PF3D7_1360700, E3 SUMO-protein ligase PIAS, putative in Plasmodium falciparum [A0A5K1K9G1]

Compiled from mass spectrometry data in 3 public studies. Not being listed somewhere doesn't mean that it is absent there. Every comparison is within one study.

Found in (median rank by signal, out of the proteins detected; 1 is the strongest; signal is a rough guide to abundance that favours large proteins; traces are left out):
• cultured cells — #1600 of 3800 (2 studies, 1200 to 1900)
• asexual blood stage (Plasmodium falciparum with Homo sapiens) — #2000 of 5900 (1 study)
• gametocytes — #1900 of 4300 (1 study)

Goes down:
• DPL deletion vs wild type, day 12 — Plasmodium falciparum IGP2 gametocytes in cultured human red blood cells — 1.8x (n=4)